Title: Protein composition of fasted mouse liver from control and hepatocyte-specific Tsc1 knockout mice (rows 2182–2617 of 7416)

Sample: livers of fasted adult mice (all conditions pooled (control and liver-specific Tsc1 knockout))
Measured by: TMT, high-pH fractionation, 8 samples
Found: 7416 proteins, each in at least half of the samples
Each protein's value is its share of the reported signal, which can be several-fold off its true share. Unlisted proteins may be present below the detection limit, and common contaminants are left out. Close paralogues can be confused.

rank	gene_name	abundance (%)
2182	Hpcal1	0.012
2183	Nat10	0.012
2184	Adh4	0.012
2185	Htatsf1	0.012
2186	Prelp	0.012
2187	Rnf123	0.012
2188	Purb	0.012
2189	Sri	0.012
2190	Prpf4	0.012
2191	Rapgef4	0.012
2192	Aifm2	0.012
2193	Tiprl	0.012
2194	Man2c1	0.012
2195	Gnl1	0.012
2196	Scamp1	0.012
2197	Ada	0.012
2198	Akr1e2	0.012
2199	Ripk1	0.012
2200	Vars2	0.012
2201	Vnn1	0.012
2202	Map2k1	0.012
2203	Llgl2	0.012
2204	Cds2	0.012
2205	Inpp5b	0.012
2206	Pml	0.012
2207	S100a1	0.012
2208	Aldoc	0.012
2209	Fhip2a	0.012
2210	Crp	0.012
2211	Dbnl	0.012
2212	Abraxas2	0.012
2213	Itga6	0.012
2214	Coq5	0.012
2215	Ldah	0.012
2216	Urah	0.012
2217	Cxadr	0.012
2218	Pcbp2	0.012
2219	Endog	0.012
2220	Mrps30	0.012
2221	Map2k4	0.012
2222	Eml2	0.012
2223	Mat2b	0.012
2224	Ppif	0.012
2225	Srsf2	0.012
2226	Mtch1	0.012
2227	Yes1	0.012
2228	Adck5	0.012
2229	Fcsk	0.012
2230	Uros	0.012
2231	Pmm2	0.012
2232	Tdrd7	0.012
2233	Ipo9	0.012
2234	Ttc39b	0.012
2235	Agt	0.012
2236	Cd1d1/Cd1d2	0.012
2237	Macrod1	0.012
2238	Camk2d	0.012
2239	Wbp11	0.012
2240	Ogfr	0.012
2241	Lrrc40	0.012
2242	Kpna3	0.012
2243	Ablim1	0.012
2244	Ufsp2	0.012
2245	Cyp4f13	0.012
2246	Parp12	0.012
2247	Gstm3	0.012
2248	Carhsp1	0.012
2249	Rpl35	0.012
2250	Gna11	0.012
2251	Actr1a	0.012
2252	Exoc3	0.012
2253	Gna13	0.012
2254	Slc33a1	0.012
2255	Septin10	0.012
2256	Snap29	0.012
2257	Hnrnpdl	0.012
2258	Igbp1	0.012
2259	Hmox2	0.012
2260	Rpl36a	0.012
2261	Nt5c2	0.012
2262	Cd81	0.012
2263	Mms19	0.012
2264	Mrpl12	0.012
2265	Osbpl9	0.012
2266	Mthfd1l	0.012
2267	Pgp	0.012
2268	Fabp4	0.012
2269	Itgav	0.011
2270	Ca8	0.011
2271	Rbp1	0.011
2272	Ptgr1	0.011
2273	Rps26	0.011
2274	Mrps26	0.011
2275	Arhgef1	0.011
2276	Snrpa1	0.011
2277	Maoa	0.011
2278	Ralb	0.011
2279	Cul4b	0.011
2280	Mrpl10	0.011
2281	Cpsf3	0.011
2282	Rbbp6	0.011
2283	Rbm15	0.011
2284	Hdac2	0.011
2285	Nup107	0.011
2286	Tm9sf4	0.011
2287	Washc1	0.011
2288	Cert1	0.011
2289	Actr1b	0.011
2290	Gucy1b1	0.011
2291	Mpdz	0.011
2292	Gyg1	0.011
2293	Srp14	0.011
2294	Aarsd1	0.011
2295	Pex3	0.011
2296	Ddx23	0.011
2297	Inpp1	0.011
2298	Phka2	0.011
2299	Eif6	0.011
2300	Ywhah	0.011
2301	Ranbp3	0.011
2302	Myl6	0.011
2303	Clasp1	0.011
2304	Arhgef7	0.011
2305	F11r	0.011
2306	Pdcd5	0.011
2307	Cpn2	0.011
2308	Tango2	0.011
2309	Snw1	0.011
2310	Gtpbp4	0.011
2311	Tm7sf2	0.011
2312	Ncstn	0.011
2313	Abcb10	0.011
2314	Mrpl13	0.011
2315	Ndufb6	0.011
2316	Prmt5	0.011
2317	Raly	0.011
2318	Tpd52l2	0.011
2319	Naa16	0.011
2320	Col1a1	0.011
2321	Lnpep	0.011
2322	Unc45a	0.011
2323	Cyp7a1	0.011
2324	Gpx4	0.011
2325	Htra2	0.011
2326	Mrpl11	0.011
2327	Plcb3	0.011
2328	Vtn	0.011
2329	Mix23	0.011
2330	Cmtr1	0.011
2331	Mipep	0.011
2332	Atp1b3	0.011
2333	Fgl1	0.011
2334	Hint2	0.011
2335	Snx4	0.011
2336	Ighg3	0.011
2337	Golim4	0.011
2338	Dennd5b	0.011
2339	Serpina6	0.011
2340	Mcat	0.011
2341	Fabp2	0.011
2342	Xpot	0.011
2343	Plekha7	0.011
2344	Gns	0.011
2345	Mroh1	0.011
2346	Fhod1	0.011
2347	RTRAF	0.011
2348	Vps29	0.011
2349	Tra2b	0.011
2350	Tep1	0.011
2351	Lum	0.011
2352	Tmx3	0.011
2353	Gtf3c1	0.011
2354	Capza2	0.011
2355	S100a9	0.011
2356	Arl1	0.011
2357	Sars2	0.011
2358	Myef2	0.011
2359	Supt6h	0.011
2360	Wdfy3	0.011
2361	H1-1	0.011
2362	Nqo1	0.011
2363	Czib	0.011
2364	Fam234a	0.011
2365	Lims1	0.011
2366	Srm	0.011
2367	Pde4dip	0.011
2368	Nt5e	0.011
2369	Atg16l1	0.011
2370	Col1a2	0.011
2371	Cops6	0.011
2372	Rpl31	0.011
2373	Cox6c	0.011
2374	Uba7	0.011
2375	Cyp2c40	0.011
2376	Elavl1	0.011
2377	Sephs1	0.011
2378	Tmtc3	0.011
2379	Jak1	0.011
2380	Ist1	0.011
2381	Pik3r1	0.011
2382	Znf598	0.011
2383	Rap1b	0.011
2384	Eng	0.011
2385	Cyp2c68	0.011
2386	Pik3c3	0.011
2387	Tmem43	0.011
2388	Xpo5	0.011
2389	Ctsf	0.011
2390	Rasip1	0.011
2391	Uchl3/Uchl4	0.011
2392	Ndufaf1	0.011
2393	Abcd1	0.011
2394	Ppp2r5a	0.011
2395	Khdrbs1	0.011
2396	Ube2m	0.011
2397	Nisch	0.011
2398	Acp5	0.011
2399	Exoc5	0.011
2400	Ranbp1	0.011
2401	Timm50	0.011
2402	Ubtf	0.011
2403	Crybg1	0.011
2404	Magi1	0.011
2405	Fcgr2b	0.011
2406	Nme1	0.011
2407	Dnajc2	0.011
2408	Tmlhe	0.011
2409	Ndufa3	0.011
2410	Osbpl11	0.011
2411	Tymp	0.011
2412	Gnas	0.011
2413	Otulin	0.011
2414	Idnk	0.011
2415	Kdsr	0.011
2416	Cyp4b1	0.011
2417	Pnpla7	0.011
2418	Esrp2	0.011
2419	Mrpl44	0.011
2420	Dhcr7	0.011
2421	Coq3	0.011
2422	Tnpo3	0.011
2423	Appl2	0.011
2424	Mtx2	0.011
2425	Ethe1	0.011
2426	Rras2	0.011
2427	Sec61a1	0.011
2428	Eif1ax	0.011
2429	Rab32	0.011
2430	Map2k3	0.011
2431	Trnt1	0.011
2432	Hk3	0.011
2433	Metap1	0.011
2434	C1s1	0.011
2435	Sntb2	0.011
2436	Fam210a	0.011
2437	Acmsd	0.011
2438	Plcg1	0.011
2439	Atxn10	0.011
2440	Mrpl46	0.011
2441	Slco2b1	0.011
2442	Amy1	0.011
2443	Acap2	0.011
2444	Vps18	0.011
2445	Arpp19	0.011
2446	Tfrc	0.011
2447	Itm2b	0.011
2448	Chkb	0.011
2449	Gtf2i	0.011
2450	Apoa5	0.011
2451	Ptges3	0.011
2452	Nup214	0.011
2453	Psap	0.011
2454	Xrcc6	0.011
2455	Mapre1	0.011
2456	Cnp	0.011
2457	Rprd1b	0.011
2458	Ptprc	0.011
2459	Rab5a	0.011
2460	Ddrgk1	0.011
2461	Ccdc6	0.011
2462	Rab21	0.01
2463	Larp4b	0.01
2464	Arpc4	0.01
2465	Rmnd1	0.01
2466	Sugt1	0.01
2467	Dock1	0.01
2468	Sfxn5	0.01
2469	Qsox1	0.01
2470	Relch	0.01
2471	Sarnp	0.01
2472	Ubxn1	0.01
2473	Dars2	0.01
2474	Ubr5	0.01
2475	Add1	0.01
2476	Grsf1	0.01
2477	Tysnd1	0.01
2478	Ctnnbl1	0.01
2479	Rps6ka3	0.01
2480	Agfg2	0.01
2481	Phf3	0.01
2482	Ciao1	0.01
2483	Vps28	0.01
2484	Btf3	0.01
2485	Ddx18	0.01
2486	Ldhb	0.01
2487	Wdr81	0.01
2488	Smpd2	0.01
2489	Ube2k	0.01
2490	Cyp20a1	0.01
2491	Heatr1	0.01
2492	Fam98a	0.01
2493	Micu1	0.01
2494	Rap1a	0.01
2495	Hmgb2	0.01
2496	Mthfsl	0.01
2497	Psmb1	0.01
2498	Slc35a3	0.01
2499	Araf	0.01
2500	Ca5a	0.01
2501	Nxf1	0.01
2502	Mrpl9	0.01
2503	Ergic1	0.01
2504	Mrpl24	0.01
2505	Rexo2	0.01
2506	Slc37a4	0.01
2507	Wipi2	0.01
2508	Iigp1c	0.01
2509	Rptor	0.01
2510	Clasp2	0.01
2511	Tapbp	0.01
2512	Myo5b	0.01
2513	Afg2a	0.01
2514	Guk1	0.01
2515	Cog4	0.01
2516	Stam	0.01
2517	Sh3gl1	0.01
2518	Csnk2a2	0.01
2519	Trabd	0.01
2520	Sod2	0.01
2521	F13a1	0.01
2522	Top3b	0.01
2523	Afg1l	0.01
2524	Ctr9	0.01
2525	Rab43	0.01
2526	Lgmn	0.01
2527	Rer1	0.01
2528	Gpc4	0.01
2529	Optn	0.01
2530	Lars2	0.01
2531	Rdh14	0.01
2532	Crkl	0.01
2533	Sult1b1	0.01
2534	Mtmr10	0.01
2535	Selenbp2	0.01
2536	Dmd	0.01
2537	Mbl2	0.01
2538	Mtif2	0.01
2539	Drg1	0.01
2540	Thumpd1	0.01
2541	Mat2a	0.01
2542	Fbxo22	0.01
2543	Emc3	0.01
2544	Erbin	0.01
2545	Ppme1	0.01
2546	Phyhd1	0.01
2547	Ptk2b	0.01
2548	Atp5mj	0.01
2549	Csrp1	0.01
2550	Ganc	0.01
2551	Synj1	0.01
2552	Rab1b	0.01
2553	Lhpp	0.01
2554	Mesd	0.01
2555	Cdo1	0.01
2556	Arhgap35	0.01
2557	Abcb6	0.01
2558	Cyp46a1	0.01
2559	Actl6a	0.0099
2560	Hmgn1	0.0099
2561	Coq7	0.0099
2562	Hs1bp3	0.0099
2563	Kank1	0.0099
2564	Mapk9	0.0099
2565	Mrps23	0.0099
2566	Ppox	0.0099
2567	Col12a1	0.0099
2568	Gpx3	0.0099
2569	Iscu	0.0099
2570	Rps27l	0.0099
2571	Cotl1	0.0099
2572	Sat2	0.0099
2573	Znf326	0.0099
2574	Chuk	0.0099
2575	Atg4b	0.0098
2576	Skic8	0.0098
2577	Ndufb4	0.0098
2578	Dsc2	0.0098
2579	Lpgat1	0.0098
2580	Dcaf8	0.0098
2581	Galnt2	0.0098
2582	Hmbs	0.0098
2583	Rpl22	0.0098
2584	Fam91a1	0.0098
2585	Reep6	0.0098
2586	Nmral1	0.0098
2587	Derl1	0.0098
2588	Irf3	0.0098
2589	Psmb7	0.0098
2590	Grn	0.0098
2591	Maea	0.0098
2592	Miga2	0.0098
2593	Nme3	0.0097
2594	Emc7	0.0097
2595	Nhlrc2	0.0097
2596	Plvap	0.0097
2597	Sirt2	0.0097
2598	Sult2a8	0.0097
2599	Thyn1	0.0097
2600	Bmp2k	0.0097
2601	Ptk2	0.0097
2602	Ankrd28	0.0097
2603	Dctn4	0.0097
2604	Ap1m1	0.0097
2605	Ndufb8	0.0097
2606	Cutc	0.0097
2607	Slc16a7	0.0097
2608	Thumpd3	0.0096
2609	Ccdc51	0.0096
2610	Nif3l1	0.0096
2611	Agmo	0.0096
2612	Tial1	0.0096
2613	Nars2	0.0096
2614	Ints1	0.0096
2615	Mrps15	0.0096
2616	Rpl36	0.0096
2617	Tgtp1/Tgtp2	0.0096